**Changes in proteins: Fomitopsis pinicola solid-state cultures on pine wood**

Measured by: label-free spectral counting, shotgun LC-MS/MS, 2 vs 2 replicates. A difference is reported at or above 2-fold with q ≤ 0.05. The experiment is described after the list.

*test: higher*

| symbol | protein name | factor | consistent replicates |
| --- | --- | --- | --- |
| FOMPIDRAFT_114031 | Beta-xylanase | 59x | 2/2 |
| FOMPIDRAFT_62080 | Glycoside hydrolase family 92 protein | 41x | 2/2 |
| FOMPIDRAFT_98148 | Probable beta-glucosidase G | 38x | 2/2 |
| FOMPIDRAFT_1021990 | Clp R domain-containing protein | 30x | 2/2 |
| FOMPIDRAFT_68535 | Rhamnogalacturonase A/B/Epimerase-like pectate lyase domain-containing protein | 21x | 2/2 |
| FOMPIDRAFT_124342 | Uncharacterized protein | 14x | 2/2 |
| FOMPIDRAFT_1054860 | DUF1793-domain-containing protein | 12x | 2/2 |
| FOMPIDRAFT_1022551 | Aspergillopepsin | 10x | 2/2 |
| FOMPIDRAFT_1131187 | beta-glucosidase | 9.7x | 2/2 |
| BNA5 | Kynureninase | 9.4x | 2/2 |
| FOMPIDRAFT_1034256 | Uncharacterized protein | 8.9x | 2/2 |
| FOMPIDRAFT_1022024 | Peptidase A1 domain-containing protein | 8x | 2/2 |
| FOMPIDRAFT_100175 | cellulase | 7.9x | 2/2 |
| FOMPIDRAFT_1152995 | beta-galactosidase | 5.6x | 2/2 |

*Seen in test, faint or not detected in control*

| symbol | protein name | replicates detected |
| --- | --- | --- |
| FOMPIDRAFT_1061103 | Gylcosyl hydrolase 115 C-terminal domain-containing protein | 2/2 |
| FOMPIDRAFT_131733 | Glycoside hydrolase family 92 protein | 2/2 |
| FOMPIDRAFT_85022 | xylan 1,4-beta-xylosidase | 2/2 |
| FOMPIDRAFT_147026 | Carboxylic ester hydrolase | 2/2 |
| FOMPIDRAFT_1023784 | L-lactate dehydrogenase (cytochrome) | 2/2 |
| FOMPIDRAFT_1133164 | nitric oxide dioxygenase | 2/2 |
| FOMPIDRAFT_1054633 | (4-O-methyl)-D-glucuronate--lignin esterase | 2/2 |
| FOMPIDRAFT_126914 | Major royal jelly protein | 2/2 |
| FOMPIDRAFT_1169340 | Carbohydrate esterase family 16 protein | 2/2 |
| FOMPIDRAFT_129200 | Carboxylic ester hydrolase | 2/2 |
| FOMPIDRAFT_160667 | Arabinanase/levansucrase/invertase | 2/2 |
| FOMPIDRAFT_1157607 | SGNH hydrolase-type esterase domain-containing protein | 2/2 |
| FOMPIDRAFT_281621 | Probable beta-glucosidase G | 2/2 |
| FOMPIDRAFT_281612 | Fibronectin type III-like domain-containing protein | 2/2 |
| FOMPIDRAFT_49235 | CBM6 domain-containing protein | 2/2 |
| FOMPIDRAFT_155282 | NADP-dependent oxidoreductase domain-containing protein | 2/2 |

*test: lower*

| gene name | description | factor | consistent replicates |
| --- | --- | --- | --- |
| FOMPIDRAFT_1135903 | amidase | 14x | 2/2 |
| FOMPIDRAFT_1039435 | Phospholipase | 9.6x | 2/2 |

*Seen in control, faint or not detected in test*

| symbol | description | replicates detected |
| --- | --- | --- |
| FOMPIDRAFT_130834 | Bicupin oxalate decarboxylase/oxidase | 2/2 |
| FOMPIDRAFT_85725 | Amidohydrolase-related domain-containing protein | 2/2 |
| MET3 | Sulfate adenylyltransferase | 2/2 |
| FOMPIDRAFT_129535 | FAD/NAD-binding domain-containing protein | 2/2 |

The comparison: anoxia (N2) vs normoxia (air). The brown-rot fungus Fomitopsis pinicola was grown as solid-state cultures on pine wood, either in air or under a nitrogen atmosphere that removes oxygen. Proteins from the colonized wood were compared between the two conditions by spectral counting to see how the lack of oxygen reshapes the fungus's metabolism and its wood-degrading enzyme set. Brown-rot fungi depolymerize cellulose and hemicellulose with secreted hydrolases, together with oxygen-dependent oxidative chemistry.

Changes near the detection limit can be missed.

Most proteins that rise under anoxia are secreted plant cell-wall hydrolases and esterases: a beta-xylanase, several beta-glucosidases, GH92 alpha-mannosidases, a GH115 glucuronidase, a xylosidase, a cellulase and a glucuronoyl (4-O-methyl-glucuronate–lignin) esterase. A flavohemoglobin-type nitric oxide dioxygenase and a cytochrome-linked L-lactate dehydrogenase were detected only under anoxia, whereas a bicupin oxalate decarboxylase/oxidase and sulfate adenylyltransferase were not detected there. Because samples are whole colonized wood, shifts in secreted enzymes may partly reflect their accumulation in the substrate rather than changed synthesis alone.